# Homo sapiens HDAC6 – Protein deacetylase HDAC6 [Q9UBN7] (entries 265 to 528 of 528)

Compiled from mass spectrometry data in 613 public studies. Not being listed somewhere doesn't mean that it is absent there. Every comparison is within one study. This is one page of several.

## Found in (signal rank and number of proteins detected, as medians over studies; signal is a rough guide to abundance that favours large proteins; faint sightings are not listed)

* SCC13 cells: no. 3000 of 4400 (1 study)
* Huh7 cells (Homo sapiens with SARS coronavirus): no. 3600 of 6500 (1 study)
* nasal epithelium ALI culture: no. 2900 of 4300 (1 study)
* melanoma: no. 3900 of 7400 (2 studies, 3800 to 3900)
* MIA PaCa-2 cells: no. 3700 of 6800 (5 studies, 2900 to 4500)
* substantia nigra: no. 3200 of 5000 (2 studies, 2900 to 3400)
* transplanted colon organoids: no. 3100 of 4700 (1 study)
* SUM159PT cells: no. 3500 of 6000 (4 studies, 2000 to 4400)
* ARPE-19 cells: no. 3700 of 6600 (2 studies, 3000 to 4400)
* QBI-293 cells: no. 3800 of 7000 (1 study)
* 22Rv1 cells: no. 3800 of 7000 (2 studies, 3600 to 4000)
* SW620 cells: no. 3700 of 6800 (3 studies, 2500 to 4600)
* Hep3B2.1-7 cells: no. 3700 of 6600 (1 study)
* iPSC-derived endothelial cells: no. 3700 of 6700 (1 study)
* gastric cancer cell lines: no. 4000 of 7500 (1 study)
* A673 cells: no. 3500 of 5900 (2 studies, 3300 to 3700)
* A549-ACE2 cells: no. 3500 of 6000 (2 studies, 3400 to 3700)
* U251 cells: no. 3700 of 6600 (2 studies, 2800 to 4700)
* cardiac organoids: no. 3700 of 6600 (1 study)
* jejunal enterocytes: no. 3600 of 6200 (1 study)
* fibroblasts: no. 4000 of 7500 (2 studies, 3100 to 4900)
* KG-1a cells: no. 3600 of 6000 (1 study)
* naive T cells: no. 3400 of 5400 (1 study)
* HEK293T cells (Homo sapiens with Severe acute respiratory syndrome coronavirus 2): no. 3400 of 5200 (1 study)
* H441 cells: no. 4100 of 7700 (2 studies, 3800 to 4400)
* SKM-1 cells: no. 3600 of 6000 (1 study)
* Panc 10.05 cells: no. 3500 of 5500 (1 study)
* pelvis: no. 3500 of 5400 (1 study)
* induced hepatocytes: no. 3600 of 5900 (1 study)
* HUVEC: no. 4100 of 7500 (4 studies, 2500 to 4900)
* DU145 cells: no. 3700 of 6200 (2 studies, 3400 to 4000)
* NT2-D1 cells: no. 3300 of 4800 (1 study)
* SET-2 cells: no. 3600 of 5900 (1 study)
* HCT116 cells: no. 3900 of 6700 (15 studies, middle half 3400 to 4500)
* iPSC-derived midbrain progenitor cells: no. 3900 of 6700 (1 study)
* MEG-01 cells: no. 4000 of 7300 (2 studies, 3000 to 5100)
* A375 cells: no. 4400 of 8600 (2 studies, 3800 to 4900)
* TT cells: no. 4300 of 8100 (1 study)
* pericytes: no. 3800 of 6500 (1 study)
* HEL92.1.7 cells: no. 3600 of 5800 (1 study)
* mobilized peripheral blood CD34+ cells: no. 4300 of 8300 (1 study)
* BLM cells: no. 4200 of 7700 (1 study)
* SK-MEL-28 cells: no. 5000 of 11000 (1 study)
* MCF-7 cells: no. 4200 of 7600 (10 studies, middle half 3400 to 4900)
* BT-549 cells: no. 4100 of 7200 (2 studies, 3500 to 4600)
* bone marrow mesenchymal stromal cells: no. 3700 of 5800 (1 study)
* A549-ACE2 cells (Homo sapiens with Severe acute respiratory syndrome-related coronavirus): no. 3600 of 5700 (1 study)
* NCI-H1568 cells: no. 4100 of 7200 (1 study)
* THP-1 cells: no. 3800 of 6300 (4 studies, 2400 to 4500)
* temporal cortex: no. 3300 of 4800 (2 studies, 2900 to 3700)
* pericytes (Homo sapiens with Human immunodeficiency virus 1 with Severe acute respiratory syndrome coronavirus 2): no. 3900 of 6500 (1 study)
* DKFZ-BT40 cells: no. 3600 of 5600 (1 study)
* peripheral blood AML blasts: no. 3600 of 5500 (1 study)
* A549-ACE2 cells (Homo sapiens with Severe acute respiratory syndrome coronavirus 2): no. 3800 of 6000 (2 studies, 3600 to 3900)
* OCI-AML3 cells: no. 3800 of 6000 (1 study)
* pericytes (Homo sapiens with Severe acute respiratory syndrome coronavirus 2): no. 3900 of 6500 (1 study)
* THP-1 macrophages (Homo sapiens with Vaccinia virus): no. 4100 of 7200 (1 study)
* LS1034 cells: no. 4300 of 7900 (1 study)
* LPS141 cells: no. 4000 of 6600 (1 study)
* microglia: no. 4100 of 7200 (1 study)
* prostate cancer cells: no. 4800 of 9600 (1 study)
* MM6 cells: no. 3800 of 5900 (1 study)
* AsPC-1 cells: no. 4000 of 6700 (1 study)
* GP2d cells: no. 3900 of 6200 (1 study)
* EOL-1 cells: no. 3800 of 5900 (1 study)
* Mono-Mac-6 cells: no. 3800 of 6000 (1 study)
* PL-21 cells: no. 3700 of 5700 (1 study)
* THP-1 macrophages: no. 3700 of 5600 (3 studies, 3300 to 4100)
* Flp-In T-REx 293 cells: no. 4500 of 8300 (1 study)
* OVCAR-8 cells: no. 4100 of 6600 (1 study)
* jejunal enteroids: no. 4100 of 6700 (1 study)
* osteoblasts: no. 4200 of 7100 (1 study)
* SCaBER cells: no. 3700 of 5400 (1 study)
* cervical squamous cell carcinoma cells: no. 4000 of 6300 (1 study)
* A2780 cells: no. 4400 of 7600 (2 studies, 3900 to 4900)
* LS174T cells: no. 3900 of 6000 (1 study)
* pancreatic cancer cells: no. 4300 of 7000 (2 studies, 3100 to 5500)
* myocardium: no. 4000 of 6000 (1 study)
* hTERT RPE-1 cells: no. 4500 of 7800 (2 studies, 4500 to 4600)
* KG-1 cells: no. 4000 of 6000 (1 study)
* luminal progenitor cells: no. 3900 of 5800 (1 study)
* HFFF-TERT fibroblasts (Homo sapiens with Human betaherpesvirus 5): no. 4600 of 7800 (1 study)
* U937 cells: no. 3900 of 5800 (5 studies, 1400 to 4200)
* CD8+ CAR-T cells: no. 4100 of 6400 (1 study)
* SK-MEL-147 cells: no. 4600 of 8000 (1 study)
* RC-K8 cells: no. 4600 of 7800 (1 study)
* tumor pericytes: no. 3900 of 5600 (1 study)
* blood outgrowth endothelial cells: no. 4700 of 8300 (1 study)
* liver endothelial cells: no. 4800 of 8400 (1 study)
* NCI-H929 cells: no. 4800 of 8500 (1 study)
* leukemic stem/progenitor cells: no. 4700 of 7800 (1 study)
* SIG-M5 cells: no. 4000 of 5800 (1 study)
* U1 cells (Homo sapiens with Human immunodeficiency virus 1): no. 4300 of 6400 (1 study)
* SW1990 cells: no. 4500 of 7000 (1 study)
* iPSC-derived cardiomyocytes: no. 4300 of 6500 (3 studies, 3000 to 6500)
* giant cell tumor of bone cells: no. 4500 of 7000 (1 study)
* osteosarcoma cells: no. 4600 of 7100 (1 study)
* hepatic stellate cells: no. 4300 of 6400 (1 study)
* bone marrow mesenchymal stem cells: no. 4600 of 7100 (1 study)
* lymphoma cell lines: no. 5200 of 9100 (1 study)
* OECM-1 cells: no. 4400 of 6700 (1 study)
* fibroblasts (Homo sapiens with human cytomegalovirus): no. 4400 of 6600 (1 study)
* K029A cells: no. 4400 of 6600 (1 study)
* LP-1 cells: no. 4900 of 8100 (1 study)
* A-498 cells: no. 4700 of 7400 (1 study)
* PSN1 cells: no. 5200 of 8900 (1 study)
* 1321N1 cells: no. 5800 of 11000 (1 study)
* lung endothelial cells: no. 5200 of 8500 (1 study)
* induced pluripotent stem cells: no. 5000 of 7800 (7 studies, 4000 to 5300)
* cardiac endothelial cells: no. 5200 of 8400 (1 study)
* SK-MEL-2 cells: no. 5000 of 8000 (1 study)
* DAOY cells: no. 4700 of 7000 (1 study)
* kidney endothelial cells: no. 5200 of 8500 (1 study)
* U-87 MG cells: no. 5000 of 7900 (2 studies, 4200 to 5800)
* brain endothelial cells: no. 5200 of 8500 (1 study)
* T-REx-293 cells: no. 5500 of 8900 (1 study)
* OCI-Ly1 cells: no. 5200 of 7900 (1 study)
* foreskin fibroblasts: no. 5000 of 7200 (1 study)
* H1299 cells: no. 5100 of 7500 (2 studies, 4900 to 5300)
* aortic endothelial cells: no. 5500 of 8600 (1 study)
* SNU-C5 cells: no. 5300 of 8000 (1 study)
* JJN-3 cells: no. 5500 of 8400 (1 study)
* Huh7 cells (Homo sapiens with Severe acute respiratory syndrome coronavirus 2): no. 5200 of 7600 (1 study)
* renal proximal tubular epithelial cells: no. 5200 of 7500 (1 study)
* trophectoderm-like cells: no. 5600 of 8600 (1 study)
* renal proximal tubular epithelial cells (Homo sapiens with BK polyomavirus): no. 5200 of 7500 (1 study)
* NALM-6 cells: no. 5500 of 8100 (1 study)
* 293T cells: no. 5300 of 7600 (1 study)
* MD55A3 cells: no. 5300 of 7700 (1 study)
* 293T cells (Homo sapiens with Severe acute respiratory syndrome coronavirus 2): no. 5300 of 7600 (1 study)
* SNU-C5 cells (Homo sapiens with Escherichia coli): no. 5900 of 9100 (1 study)
* KYSE-270 cells: no. 5700 of 8300 (1 study)
* HT-1080 cells: no. 5700 of 8200 (1 study)

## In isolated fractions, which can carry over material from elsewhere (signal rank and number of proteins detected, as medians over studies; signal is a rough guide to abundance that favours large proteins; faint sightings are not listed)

* iPSC-derived cortical neurons, insoluble fraction: no. 550 of 3200 (1 study)
* H1299 cells, nuclear inclusions: no. 560 of 3300 (1 study)

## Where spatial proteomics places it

* cytosol: U2OS cells, SGBS adipocytes, SGBS preadipocytes, iPSC-CMs, A549 cells

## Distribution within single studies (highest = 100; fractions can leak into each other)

* MDA-MB-157 cells 100, T47D cells 83, HCC1419 cells 71, SUM149PT cells 69, down to HCC38 cells 44
* MDA-MB-231 cells 100, MDA-MB-468 cells 81, MDA-MB-453 cells 65, HCC2157 cells 65, down to HCC1937 cells 44
* hepatocytes 100, liver sinusoidal endothelial cells 17, Kupffer cells 11, hepatic stellate cells 6
* embryoid bodies 100, induced pluripotent stem cells 46, foreskin fibroblasts 43
* MM1 cells 100, ML-2 cells 93, RS4;11 cells 86, UT-7 cells 70, down to THP-1 cells 21
* Kasumi-10 cells 100, BE-13 cells 63, NALM-16 cells 63, COG-LL-394h cells 62, down to MOLT-16 cells 35
* COR-L24 cells 100, TT cells 19, KYSE-270 cells 7, SU.86.86 cells 3
* Jurkat cells 100, SK-N-AS cells 77, HEK293T cells 49, CAL-33 cells 35
* SNU-387 cells 100, PLC/PRF/5 cells 52, Huh7 cells 39, HLF cells 30, down to HuH-6 cells 8
* K562 cells 100, Jurkat cells 56, NCI-H1975 cells 53, A431 cells 48, down to SK-MEL-2 cells 17
* PANC-1 cells 100, Panc 10.05 cells 35, AsPC-1 cells 29, MIA PaCa-2 cells 29, down to HPAC cells 1
* Jurkat cells 100, U2OS cells 52, GAMG cells 41, HepG2 cells 33, down to RKO cells 1
* SNU-387 cells 100, PLC/PRF/5 cells 51, Huh7 cells 39, HLF cells 30, down to Huh-6 cells 8
* MOLM-16 cells 100, K562 cells 46, NOMO-1 cells 36

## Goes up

* human ASC/TERT1 adipose-derived mesenchymal stem cells carrying a control shRNA vector; osteogenic induction for 14 days vs growth medium (day 0), control shRNA cells: 1.8× (n=3)
* human bone marrow reticulocytes vs human circulating reticulocytes isolated from peripheral blood; bone marrow (immature) reticulocytes vs circulating reticulocytes: 1.8× (n=4)
* human Calu-3 cells; SARS-CoV-2 infection (24 h) vs mock: 1.6× (n=3)
* human cerebral organoids derived from stem cells; day 25 vs day 0 of differentiation: 1.5× (n=4)
* human cerebral organoids derived from stem cells; day 43 vs day 0 of differentiation: 1.7× (n=4)
* human cerebral organoids derived from stem cells; day 70 vs day 0 of differentiation: 1.8× (n=4)
* human cerebral organoids derived from stem cells; day 120 vs day 0 of differentiation: 1.6× (n=4)
* 10-week cortical organoids differentiated from human induced pluripotent stem cells vs human induced pluripotent stem cells (UCLiOO017-A-1 line); cortical organoids (IDMA medium) vs undifferentiated iPSCs: 11× (n=3)
* 10-week cortical organoids differentiated from human induced pluripotent stem cells vs human induced pluripotent stem cells (UCLiOO017-A-1 line); cortical organoids (BrainPhys medium) vs undifferentiated iPSCs: 10× (n=3)
* human neural stem cells differentiated in culture for 14 days vs human neural stem cells in culture; 14 days of differentiation (PBS) vs undifferentiated: 1.7× (n=3)
* embryoid bodies differentiated from human hi12 iPSCs vs human hi12 induced pluripotent stem cells; embryoid bodies vs iPSCs: 2.1× (n=3)
* embryoid bodies differentiated from human H9 embryonic stem cells vs human H9 embryonic stem cells; embryoid body differentiation vs undifferentiated stem cells: 1.6× (n=3)
* embryoid bodies differentiated from human HS980 embryonic stem cells vs human HS980 embryonic stem cells; embryoid body differentiation vs undifferentiated stem cells: 1.3× (n=3)
* proliferative early-passage human IMR90 lung fibroblasts; serum starvation (0.01% FBS, 1 day) vs complete medium: 1.5× (n=3)
* induced hepatocytes differentiated from human iPSCs in culture vs human induced pluripotent stem cells; induced hepatocytes vs iPSCs, both control: 2.7× (n=5)
* human hiPSC-derived Ngn2-induced neurons vs human hiPSCs; Ngn2-induced neurons (18 days) vs hiPSCs: 8.3× (n=2)
* H9 human embryonic stem cells differentiating into induced neurons by NGN2 induction; day 1 vs day 0 of neuronal differentiation: 1.5× (n=2)
* H9 human embryonic stem cells differentiating into induced neurons by NGN2 induction; day 2 vs day 0 of neuronal differentiation: 2.6× (n=2)
* H9 human embryonic stem cells differentiating into induced neurons by NGN2 induction; day 4 vs day 0 of neuronal differentiation: 3.3× (n=2)
* H9 human embryonic stem cells differentiating into induced neurons by NGN2 induction; day 6 vs day 0 of neuronal differentiation: 3.9× (n=2); this study has 3 more such comparisons
* human iPSC-derived NGN2-induced glial-free excitatory neurons (igNeurons) differentiated from iPSCs; 9 days of differentiation vs undifferentiated iPSCs: 6.8× (n=3)
* human iPSC-derived NGN2-induced glial-free excitatory neurons (igNeurons) differentiated from iPSCs; day 40 neurons vs undifferentiated iPSCs: 4× (n=3)
* human iPSC-derived cells carrying doxycycline-inducible NGN2, cultured feeder-free; day 7 of neuronal induction vs undifferentiated iPSCs: 5.7× (n=3)
* human iPSC-derived cells carrying doxycycline-inducible NGN2, cultured feeder-free; day 14 of neuronal induction vs undifferentiated iPSCs: 5.9× (n=3)
* human induced pluripotent stem cells differentiated into keratinocytes in culture; day 17 of differentiation vs day 0: 2.9× (n=5)
* human KOLF2.1J iPSCs differentiated into neurons in culture; day 3 of neuronal differentiation vs undifferentiated iPSCs: 2.2× (n=5)
* human KOLF2.1J iPSCs differentiated into neurons in culture; day 7 of neuronal differentiation vs undifferentiated iPSCs: 4.2× (n=5)
* human KOLF2.1J iPSCs differentiated into neurons in culture; day 10 of neuronal differentiation vs undifferentiated iPSCs: 5.6× (n=5)
* human KOLF2.1J iPSCs differentiated into neurons in culture; day 14 of neuronal differentiation vs undifferentiated iPSCs: 6.1× (n=5); this study has 2 more such comparisons
* human Ff-I01 iPSCs differentiated into hepatocyte-like cells in 2D culture; day 11 of differentiation vs day 0 iPSCs: 1.3× (n=3)
* human Ff-I01 iPSCs differentiated into hepatocyte-like cells in 2D culture; day 13 of differentiation vs day 0 iPSCs: 1.4× (n=3)
* human Ff-I01 iPSCs differentiated into hepatocyte-like cells in 2D culture; day 21 of differentiation vs day 0 iPSCs: 1.9× (n=3)
* human jejunal enteroids derived from adult stem cells; apical-out suspension culture vs Matrigel culture, both in differentiation medium for 6 days: 4.6× (n=4)
* human LM3 hepatocellular carcinoma cells; MALAT1 knockdown vs negative control: quantified only in MALAT1 knockdown (n=3)
* human LNCaP cells grown in charcoal-stripped serum medium; 10 nM R1881 vs ethanol vehicle: 1.5× (n=3)
* human LUHMES cells differentiated towards neurons in culture; day 15 of differentiation vs day 0, wild type: 6.9× (n=3)
* human MCF10A cells; TGF-β1 (10 days) vs untreated: 1.3× (n=2)
* human NCI-H510 small cell lung cancer cells with doxycycline-inducible ONECUT2; ONECUT2 induction with doxycycline vs uninduced: 1.8× (n=4)
* human OCI-Ly8 diffuse large B cell lymphoma cells; DOT1L inhibitor plus EZH2 inhibitor vs DMSO: 1.8× (n=4)
* human pancreatic ductal adenocarcinoma cells; sotorasib plus JWJ-01-306 vs sotorasib alone (5 days): 1.6× (n=3)
* human SH-SY5Y neuroblastoma cells; differentiated vs undifferentiated, wild type: 2.3× (n=3)
* human SH-SY5Y neuroblastoma cells; retinoic acid in 3% FBS for 6 days vs undifferentiated: 1.6× (n=3)
* human pluripotent stem cells differentiating into cerebral organoids; 4 days vs 0 min of differentiation: 1.5× (n=4)
* human pluripotent stem cells differentiating into cerebral organoids; 8 days vs 0 min of differentiation: 1.7× (n=4)

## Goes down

* microdissected parenchymal regions of pancreas from pancreatic ductal adenocarcinoma patients; neoplastic parenchyma vs histologically healthy acinar parenchyma: 3.4× (n=9)
* frontal cortex tissue homogenates from human donors; cerebral amyloid angiopathy vs non-demented controls (Braak 0-3): 1.8× (n=5)
* human HCT116 colorectal cancer cells; BRG1 knockout after 8 months vs early time point: 1.5× (n=2)
* human HCT116 cells; indisulam (24 h) vs DMSO: 1.6× (n=6)
* 3D spheroids of primary human hepatocytes; serum-free substitute vs fetal bovine serum at seeding, 1 week culture: 1.7× (n=4)
* 3D spheroids of primary human hepatocytes; serum-free substitute vs fetal bovine serum at seeding, 2 weeks culture: 1.9× (n=4)
* proliferative early-passage human IMR90 lung fibroblasts; Inflachromene (5 days) vs untreated: 2.1× (n=3)
* proliferative early-passage human IMR90 lung fibroblasts; DMAG-17 (3 days) vs untreated: 3.5× (n=3)
* human K029A melanoma cells; chronic BRAF-inhibitor resistant vs parental, both DMSO-treated: 2× (n=3)
* liver tissue from patients with hepatocellular carcinoma; hepatocellular carcinoma tumor vs adjacent non-tumor tissue: 3.5× (n=124)
* liver tissue of hepatocellular carcinoma patients; hepatocellular carcinoma tumor vs matched adjacent non-tumor tissue: 3× (n=8)
* formalin-fixed paraffin-embedded liver tissue from patients with hepatocellular carcinoma; lymphocyte-rich hepatocellular carcinoma vs adjacent normal tissue: 1.9× (n=13)
* immune cell-depleted cell pellets (tumor, hepatocyte and stromal cells) from liver tissue of patients with hepatocellular carcinoma; hepatocellular carcinoma tumor vs adjacent non-tumorous liver: 4.2× (n=29)
* RIPA-soluble protein fraction of human liver tissue; severe alcohol-related hepatitis vs healthy liver: 1.7× (n=11)
* human MCF7 breast cancer cells; tamoxifen-resistant (TAMR) vs parental, both serum-starved and unstimulated: 1.7× (n=3)
* extracellular vesicles secreted by human MOLM-14 acute myeloid leukemia cells; 100 nM crenolanib vs DMSO control: 1.5× (n=3)
* extracellular vesicles secreted by human MOLM-14 acute myeloid leukemia cells; 10 nM crenolanib plus 50 nM HPI-1 vs DMSO control: 1.3× (n=3)
* chromatin-enriched fraction of human H9 naive pluripotent stem cells; DNMT3L knockout vs wild type: 2× (n=3)
* human PaTu-8902 pancreatic cancer cells; 500 nM brequinar (7 days) vs DMSO: 1.4× (n=3)
* human RPE1 cells arrested in G1 with palbociclib; palbociclib 6 days vs 2 days: 1.3× (n=3)
* human RPE1 cells arrested in G1 with palbociclib; palbociclib alone (enlarged) vs palbociclib plus Torin1 for 6 days: 1.3× (n=3)
* human RPE1 cells arrested in G1 with palbociclib; enlarged cells vs contact-inhibited cells, both in palbociclib for 6 days: 1.7× (n=3)
* human SH-SY5Y neuroblastoma cells; retinoic acid (7 days) vs vehicle: 2.7× (n=3)
* human U251 glioblastoma cells under continuous temozolomide treatment; temozolomide for 6 days vs untreated: 1.5× (n=5)
* chromatin fraction of human U2OS cells; H2O2 (20 min) vs untreated: 2.3× (n=4)
* chromatin fraction of human U2OS cells; H2O2 (60 min) vs untreated: 2.1× (n=4)
* human UM-Chor1 chordoma cells expressing Cas9; TBXT-inhibiting DARPin D4 vs control DARPin E3_5, both with non-targeting sgRNA: 1.7× (n=3)

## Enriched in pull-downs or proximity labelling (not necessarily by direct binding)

* anti-FLAG pull-downs from human 293 cells transfected with FLAG-AK2 vs anti-FLAG pull-downs from human 293 cells transfected with empty vector; FLAG-AK2 pull-down vs empty vector pull-down, both SDA crosslinked in cells: 2.5× (n=3)
* RIME pull-downs from human 42D enzalutamide-resistant prostate cancer cells; ARNTL pull-down vs IgG, enzalutamide-resistant 42D cells: 2.8× (n=4)
* anti-p62 immunoprecipitates from human A549 cells vs IgG control immunoprecipitates from human A549 cells; p62 pull-down vs IgG control, untreated cells: quantified only in p62 IP untreated (n=4)
* anti-GFP pull-downs from human cells expressing GFP-tagged DARPins; GFP-DARPin F10 pull-down vs control DARPin pull-down: 17× (n=3)
* RNA pull-downs from nuclear extract of human cultured cells; unmodified AMANZI A RNA pull-down vs sense control RNA pull-down: quantified only in AMANZI A unmodified (n=3)
* anti-FLAG pull-downs from human HCT116 colon cancer cells; FLAG-MAPK1 pull-down vs empty vector pull-down: 2.1× (n=6)
* streptavidin pull-downs of biotinylated proteins from human HEK293 Flp-In T-REx cells carrying BirA*-FLAG-HDLBP; BirA*-FLAG-HDLBP induced (doxycycline) vs uninduced, both with biotin: quantified only in HDLBP BioID (n=2)
* APEX2 proximity-labelling streptavidin pull-downs from human HEK293 Flp-In T-REx cells; APEX2-ULK1 vs APEX2 alone, both with non-targeting siRNA: quantified only in APEX2-ULK1, control siRNA (n=3)
* anti-Drp1 nanotrap and GFP-Trap pull-downs from soluble lysates of human HEK293 cells; Drp1 nanotrap D63 pull-down vs GFP-Trap control: 3× (n=3)
* anti-Drp1 nanotrap and GFP-Trap pull-downs from soluble lysates of human HEK293 cells; Drp1 nanotrap D7 pull-down vs GFP-Trap control: 3.5× (n=3)
* Strep-Tactin pull-downs from human HEK293T whole cell extract; Strep-tagged ubiquitin pull-down vs empty beads: 20× (n=3)
* anti-GFP pull-downs from human HEK293T cells; ALMS1-sfGFP pull-down vs untagged control pull-down: 3.2× (n=7)
* anti-His magnetic bead pull-downs from lysates of human Huh7 cells; His-VHHp62 pull-down vs beads without VHHp62: quantified only in WT VHHp62 (n=3)
* RNA-binding protein pull-downs from human Jurkat T cells co-incubated with EVs from RBE cells; EV RNA-tagged pull-down vs control, 3 h co-incubation: quantified only in EV RNA 3 h (n=3)
* streptavidin pull-downs from ATP-depleted lysates of human Jurkat T cells; OTULIN activity-based probe pull-down vs no-probe control: quantified only in OTULIN probe (n=4)
* RIME pull-downs from human LNCaP prostate cancer cells; ARNTL pull-down vs IgG, cells treated with enzalutamide for 48 h: 2.3× (n=4)
* pull-downs from a mixed lysate of human Jurkat, MCF-7, MV4-11 and SK-N-BE2 cells; DDR1 pY484 phosphopeptide pull-down vs blocked beads: 7.3× (n=14, technical repeats)
* affinity enrichments from human SH-SY5Y cell extracts; NEDD8 bait vs empty beads: quantified only in NEDD8 (n=3)
* affinity enrichments from human SH-SY5Y cell extracts; ubiquitin bait vs empty beads: quantified only in Ub (n=3)
* affinity enrichments from human SH-SY5Y cell extracts; pS65-ubiquitin bait vs empty beads: quantified only in pUb (n=3)
* affinity enrichments from human SH-SY5Y cell extracts; non-hydrolyzable pS65-ubiquitin bait vs empty beads: quantified only in nh-pUb (n=3)
* StcE E447D mucin pull-downs from human SK-BR-3 breast cancer cell lysate vs human SK-BR-3 breast cancer cell lysate; StcE E447D pull-down vs unenriched lysate: 17× (n=3)
* anti-FLAG pull-downs from human THP1 cells; FLAG-KANSL2 pull-down vs parental cells without tag: 2.2× (n=4)
* anti-FLAG pull-downs from human THP1 cells; FLAG-KANSL3 pull-down vs parental cells without tag: 2.1× (n=4)
* anti-GFP pull-downs from the chromatin-enriched fraction of human U2OS cells expressing GFP-tagged proteins; GFP-CSB pull-down vs GFP-NLS alone: 2.2× (n=3)
* anti-GFP pull-downs from human U2OS (FRT) ALC1-knockout cells expressing GFP-tagged proteins; GFP-ALC1 pull-down vs GFP alone: 2.3× (n=4)
* streptavidin pull-downs of APEX-biotinylated proteins from tetracycline-induced human U2OS cells under sodium arsenate stress; G3BP1-APEX vs NES-APEX pull-down, both with QUMA-1 and arsenate stress: 2.1× (n=4)
* anti-GFP pull-downs from human U2OS cells; GFP-VPS4a pull-down vs GFP control pull-down: 6.1× (n=3)

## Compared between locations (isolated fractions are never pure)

* Homo sapiens CD4+ T cells; nucleus vs cytosol, resting cells: 3.2× lower (n=3)
* Homo sapiens CD4+ T cells; membrane/organelle fraction vs cytosol, resting cells: 3× lower (n=3)
* cortical brain tissue of healthy adult humans; isolated cerebral vessels vs bulk cortical tissue: 3× lower (n=4)
* Homo sapiens; hepatic stellate cells vs hepatocytes: 16× lower (n=3)
* Homo sapiens; HepG2 cells vs PH5CH hepatocytes: 1.5× higher (n=3)
* Homo sapiens; liver sinusoidal endothelial cells vs hepatocytes: 6× lower (n=3)
* extracellular vesicles from human MDA-MB-231 breast cancer cells; MoVes vs small EVs: 1.6× lower (n=3)
* human neural stem cells; nucleus vs whole cell input: 1.6× higher (n=4)

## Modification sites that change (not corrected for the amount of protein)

* S16 phosphorylation (Q9UBN7): human BL-2 Burkitt lymphoma cells; 30 min anti-IgM stimulation vs unstimulated, both with DMSO solvent: 1.9× higher (n=2)
* S16 phosphorylation (Q9UBN7): washed blood platelets from healthy adult volunteers; CRP-XL (10 µg/ml, 5 min) vs resting: 1.5× higher (n=5)
* S22 phosphorylation (Q9UBN7): washed blood platelets from healthy adult volunteers; CRP-XL (10 µg/ml, 5 min) vs resting: 2.5× higher (n=5)
* S22 phosphorylation (Q9UBN7): human OVCAR5 ovarian cancer cells; cisplatin for 24 h vs untreated, V5 control cells: 1.6× higher (n=4)
* S22 phosphorylation (Q9UBN7): human RPE1 epithelial cells; DYRK1B-SFB overexpression (doxycycline, 36 h) vs DYRK1B control line: 1.3× lower (n=2)
* S22 phosphorylation (Q9UBN7): human pluripotent stem cells differentiating into cerebral organoids; 4 days vs 0 min of differentiation: 1.3× higher (n=4)
* S22 phosphorylation (Q9UBN7): human pluripotent stem cells differentiating into cerebral organoids; 8 days vs 0 min of differentiation: 1.6× higher (n=4)